H2BC5 (Histone H2B type 1-D), Homo sapiens

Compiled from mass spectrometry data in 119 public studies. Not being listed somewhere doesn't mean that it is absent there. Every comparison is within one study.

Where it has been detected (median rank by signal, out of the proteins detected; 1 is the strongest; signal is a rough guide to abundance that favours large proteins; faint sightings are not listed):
* iPSC-derived cardioids | rank 2 of 4600 (1 study)
* CD8+ CAR-T cells | rank 4 of 6400 (1 study)
* cardiac organoids | rank 3 of 3400 (1 study)
* CD4+ CAR-T cells | rank 4 of 5100 (1 study)
* LGG275 astrocytoma cells | rank 5 of 5300 (1 study)
* SUP-T1 cells | rank 4 of 3100 (1 study)
* medulloblastoma tumor | rank 7 of 8300 (1 study)
* medulloblastoma | rank 7 of 8200 (1 study)
* LOUCY cells | rank 5 of 3600 (1 study)
* HPB-ALL cells | rank 5 of 3200 (1 study)
* melanoma | rank 10 of 7300 (1 study)
* MOLT-16 cells | rank 8 of 3400 (1 study)
* ALL-SIL cells | rank 8 of 3300 (1 study)
* thrombus | rank 7 of 2300 (1 study)
* P12-ICHIKAWA cells | rank 9 of 3300 (1 study)
* A549-ACE2 cells (Homo sapiens with Severe acute respiratory syndrome coronavirus 2) | rank 13 of 5200 (1 study)
* CCRF-CEM cells | rank 11 of 3600 (1 study)
* PEER cells | rank 11 of 3400 (1 study)
* A549-ACE2 cells | rank 14 of 5100 (1 study)
* HSB-2 cells | rank 12 of 3300 (1 study)
* Ishikawa cells | rank 18 of 6800 (1 study)
* KARPAS-45 cells | rank 14 of 3400 (1 study)
* exocrine pancreas parenchyma | rank 19 of 5900 (1 study)
* vertebra bone marrow | rank 21 of 5400 (1 study)
* pelvis | rank 21 of 5400 (1 study)
* prostate cancer organoids | rank 26 of 7100 (1 study)
* pancreatic stroma | rank 23 of 5300 (1 study)
* MCF7-TR cells | rank 12 of 1300 (1 study)
* pelvis bone marrow | rank 27 of 5500 (1 study)
* Caki-1 cells | rank 23 of 3400 (1 study)
* skull bone marrow | rank 29 of 4300 (1 study)
* WM239A cells | rank 40 of 7200 (1 study)
* vertebra | rank 36 of 5700 (1 study)
* Caki-2 cells | rank 29 of 3300 (1 study)
* ACHN cells | rank 30 of 3400 (1 study)
* ECRF24 cells | rank 31 of 3300 (1 study)
* adrenal gland | rank 46 of 6300 (1 study)
* HEK293T cells (Homo sapiens with Human immunodeficiency virus 2) | rank 17 of 820 (1 study)
* skull | rank 40 of 4200 (2 studies, 24 to 55)
* HEK293T cells (Homo sapiens with Human immunodeficiency virus 1) | rank 19 of 800 (1 study)
* kidney cortex | rank 53 of 6200 (1 study)
* SW480 and SW620 cells | rank 44 of 3700 (1 study)
* luminal progenitor cells | rank 57 of 5800 (1 study)
* A-498 cells | rank 48 of 3300 (1 study)
* RERF-LC-KJ cells | rank 48 of 3300 (1 study)
* MSTO-211H spheroids | rank 20 of 360 (1 study)
* colorectal adenoma | rank 100 of 6300 (2 studies, 51 to 160)
* UM-UC-3 cells | rank 75 of 3100 (1 study)
* HBLAK cells | rank 74 of 2400 (1 study)
* VM-Cub-1 cells | rank 77 of 2400 (1 study)
* RT-112 cells | rank 82 of 2600 (1 study)
* ABC-1 cells | rank 97 of 3300 (1 study)
* uterosacral ligament | rank 53 of 870 (1 study)
* hair shaft | rank 20 of 120 (1 study)
* chorionic villi | rank 52 of 770 (1 study)
* SW1710 cells | rank 97 of 2500 (1 study)
* kidney tubular epithelial cells | rank 190 of 9200 (1 study)
* neural retina | rank 57 of 810 (1 study)
* buccal epithelial cells | rank 43 of 440 (1 study)
* mammary gland | rank 66 of 950 (1 study)
* tubulointerstitium | rank 86 of 1300 (1 study)
* wound fluid | rank 79 of 750 (1 study)
* cervix | rank 68 of 460 (1 study)
* articular cartilage | rank 84 of 630 (1 study)
* coronary artery | rank 120 of 880 (1 study)
* stratum corneum | rank 260 of 3500 (1 study)
* epidermis | rank 120 of 820 (2 studies, 59 to 190)
* dermis | rank 140 of 810 (1 study)
* vagina (microbial community with Homo sapiens) | rank 120 of 520 (1 study)
* umbilical artery | rank 120 of 500 (1 study)
* SCC-25 cells | rank 330 of 3300 (1 study)
* WM-266-4 cells | rank 290 of 2500 (1 study)
* Tig120 fibroblasts | rank 360 of 3500 (1 study)
* cerebrospinal fluid (Homo sapiens with Streptococcus pneumoniae) | rank 78 of 160 (1 study)
* annulus fibrosus | rank 62 of 100 (1 study)
* NCM460 cells | rank 240 of 1300 (1 study)
* meningioma | rank 220 of 1100 (1 study)
* bladder cancer cell lines | rank 460 of 4900 (1 study)
* breast | rank 250 of 1100 (2 studies, 130 to 370)
* HSC-6 cells | rank 440 of 3200 (1 study)
* cancer cell lines | rank 670 of 6600 (1 study)
* brainstem organoids | rank 480 of 3000 (1 study)
* iPS cells | rank 460 of 2500 (2 studies, 140 to 780)
* right atrium | rank 660 of 5200 (1 study)
* sural nerve | rank 280 of 920 (1 study)
* craniopharyngioma | rank 590 of 3600 (1 study)
* A549 cells (Homo sapiens with Influenza A virus) | rank 1000 of 8800 (2 studies, 84 to 1900)
* carotid atherosclerotic plaque | rank 560 of 1600 (1 study)
* C-28/I2 cells | rank 870 of 3800 (1 study)
* bronchoalveolar lavage fluid | rank 650 of 2000 (1 study)
* cancer-associated fibroblasts | rank 1200 of 6400 (1 study)
* oocytes | rank 670 of 1900 (1 study)
* intestinal organoid monolayers (Homo sapiens with microbial community) | rank 1200 of 6300 (1 study)
* intestinal organoid monolayers | rank 1700 of 6300 (1 study)
* HFF cells infected with parasites (Toxoplasma gondii with Homo sapiens) | rank 1600 of 4000 (1 study)
* HCCLM3 cells | rank 2000 of 5800 (1 study)
* monocytes | rank 1900 of 3900 (1 study)
* monocyte-derived macrophages | rank 2500 of 4100 (2 studies, 680 to 4200)
* SW620 cells | rank 3300 of 7200 (1 study)
* mesenchymal stem cells | rank 3900 of 6800 (1 study)

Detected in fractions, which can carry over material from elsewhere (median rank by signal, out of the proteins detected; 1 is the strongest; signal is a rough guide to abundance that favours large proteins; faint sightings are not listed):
* NCCIT cells, membranes | rank 2 of 3400 (1 study)
* HEK293F cells, nucleus | rank 3 of 5100 (1 study)
* RPE1 cells, DNA-protein cross-links | rank 3 of 2200 (1 study)
* Jurkat cells, extracellular vesicles | rank 5 of 1600 (1 study)
* HEK293 cells, chromatin | rank 13 of 4500 (1 study)
* THP-1 macrophages, culture medium | rank 9 of 430 (1 study)
* skin, amyloid fibril extract | rank 24 of 1900 (1 study)
* breast, extracellular matrix | rank 18 of 540 (1 study)
* coronary artery endothelial cells, nucleus | rank 28 of 1200 (1 study)
* brain microvessels, microvessels | rank 39 of 1600 (1 study)
* subventricular zone, extracellular matrix | rank 28 of 700 (1 study)
* omentum, extracellular matrix | rank 30 of 730 (1 study)
* placenta, extracellular matrix | rank 45 of 1100 (1 study)
* stomach, ultrafiltrate below 10 kDa | rank 62 of 1700 (1 study)
* umbilical vein endothelial cells, culture medium | rank 19 of 120 (1 study)
* frontal cortex, extracellular matrix | rank 58 of 900 (1 study)
* HEp3 xenograft tumor, extracellular matrix (Homo sapiens with Mus musculus) | rank 33 of 180 (1 study)
* stomach, ultrafiltrate fraction (<10 kDa) | rank 51 of 410 (1 study)
* HEK293F cells, cytoplasm | rank 210 of 5700 (1 study)
* breast cancer cell lines, culture medium | rank 110 of 1500 (1 study)
* bronchial epithelial cells, apical secretome | rank 78 of 500 (1 study)
* aortic valve, core matrisome extract | rank 120 of 740 (1 study)
* bronchoalveolar lavage fluid, depleted of abundant proteins | rank 180 of 1700 (1 study)
* neutrophils, neutrophil extracellular traps | rank 90 of 400 (2 studies, 23 to 160)
* HEK293 cells, polysome fractions 11-20 | rank 220 of 2300 (1 study)
* HEK293 cells, polysome fractions 9-10 | rank 250 of 2900 (1 study)
* lens, urea-insoluble fraction | rank 95 of 400 (1 study)
* MDA-MB-231 cells, perchloric acid-soluble fraction | rank 130 of 540 (1 study)
* leukocyte- and platelet-rich fibrin, culture medium | rank 180 of 900 (1 study)
* osteochondral explant culture medium, culture medium | rank 130 of 450 (1 study)
* vascular smooth muscle cells, extracellular matrix | rank 140 of 480 (1 study)
* frontal cortex, sarkosyl-insoluble fraction | rank 180 of 720 (1 study)
* AMO-1 cells, cell surface | rank 430 of 3300 (1 study)
* carotid atherosclerotic plaque, extracellular vesicles | rank 240 of 980 (2 studies, 190 to 290)
* RPMI 8226 cells, cell surface | rank 460 of 3400 (1 study)
* aortic valve, extracellular vesicles | rank 250 of 900 (1 study)
* cerebral cortex, sarkosyl-insoluble fraction | rank 360 of 1800 (1 study)
* keratinocytes, integrin adhesion complexes | rank 390 of 1500 (1 study)
* brain, sarkosyl-insoluble fraction | rank 680 of 2500 (1 study)

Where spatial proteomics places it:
* nuclear outer membrane-endoplasmic reticulum membrane network | HEK293 cells

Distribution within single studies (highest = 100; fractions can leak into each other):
* pelvis 100, vertebra 60, skull 37

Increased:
* narciclasine (24 h) vs DMSO — human HMC3 microglial cells — 3.8× (n=3)
* Torin2 (24 h) vs DMSO — human HMC3 microglial cells — 4.1× (n=3)

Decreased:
* auxin-induced UPF1 depletion (24 h) vs DMSO — human HCT116 cells with auxin-inducible degron-tagged UPF1 — 1.5× (n=4)
* SARS-CoV infection (48 h) vs mock — human Huh7 hepatoma cells — 1.8× (n=3)
* TGF-β1 (96 h) vs untreated — culture medium of human kidney PDGFRβ+ mesenchymal cells — 1.9× (n=3)

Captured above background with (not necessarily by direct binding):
* GFP-TRIB2 pull-down vs GFP alone — anti-GFP pull-downs from human HEK293T cells transiently expressing GFP-fusion proteins — 3.8× (n=3)
* STAT1-TurboID vs TurboID-GFP, both with IFN-α2 for 20 min — streptavidin pull-downs of biotinylated proteins from human MRC-5/hTERT lung fibroblasts expressing TurboID fusions — 2.8× (n=3)
* STAT1-TurboID vs TurboID-GFP, both with IFN-α2 for 120 min — streptavidin pull-downs of biotinylated proteins from human MRC-5/hTERT lung fibroblasts expressing TurboID fusions — 2× (n=3)

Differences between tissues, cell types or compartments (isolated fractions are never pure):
* nucleus vs cytosol, resting cells — Homo sapiens CD4+ T cells — 19× higher (n=3)
* nuclear fraction vs cytoplasmic fraction — Homo sapiens HEK293F cells — 52× higher (n=4)
* CD44-negative GLAST-negative oligodendrocyte-like cells vs CD44-positive GLAST-positive astrocyte-like cells — sorted cells of the IDH1-mutant astrocytoma-derived line LGG275 after growth factor withdrawal — 2× higher (n=3)
* SCC-25 cells vs HSC-6 cells — Homo sapiens — 1.6× higher (n=3)
* skull vs pelvis — Homo sapiens — 2.2× lower (n=15)
* skull vs vertebra — Homo sapiens — 1.6× lower (n=15)

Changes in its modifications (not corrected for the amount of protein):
* K6 acetylation (P58876): MS-275 (3 µM, 6 h) vs untreated — human HAP1 cells — 1.4× higher (n=3)
* K6 acetylation (P58876): MS-275 (3 µM, 24 h) vs untreated — human HAP1 cells — 4.2× higher (n=3)
* S113 phosphorylation (P58876): 8 days vs 0 min of differentiation — human pluripotent stem cells differentiating into cerebral organoids — 1.4× higher (n=4)
* S7 phosphorylation (P58876): 30 min anti-IgM stimulation vs unstimulated, both with DMSO solvent — human BL-2 Burkitt lymphoma cells — 1.3× lower (n=2)
* T5 phosphorylation (P58876): brigatinib (2.5 µM, 24 h) vs untreated — human OVCAR-8 ovarian cancer cells — 1.5× higher (n=3)